Title: PF3D7_1239800 (Uncharacterized protein) in Plasmodium falciparum [Q8I525]

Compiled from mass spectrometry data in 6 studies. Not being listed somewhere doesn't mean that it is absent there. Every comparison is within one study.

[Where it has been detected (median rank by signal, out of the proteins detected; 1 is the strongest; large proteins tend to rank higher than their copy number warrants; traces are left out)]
- gametocytes | rank 1100 of 4300 (1 study)
- cultured cells | rank 1900 of 3800 (2 studies, 1100 to 2700)
- asexual blood stage (Plasmodium falciparum with Homo sapiens) | rank 2400 of 5900 (1 study)
- cultured cells (Plasmodium falciparum with Homo sapiens) | rank 1700 of 2600 (1 study)

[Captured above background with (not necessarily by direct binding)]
- streptavidin pull-downs from Plasmodium falciparum 3D7 blood-stage parasites expressing 2xFKBP-PfVAP and FRB-miniTurbo | rapalog-induced miniTurbo recruitment to PfVAP vs no rapalog | 3x (n=3)
- streptavidin pull-downs from Plasmodium falciparum PfPhIL1-BirA-GFP blood-stage parasites vs streptavidin pull-downs from Plasmodium falciparum 3D7 blood-stage parasites | PhIL1-BirA-GFP with biotin vs wild-type 3D7 with biotin | 4.2x (n=2)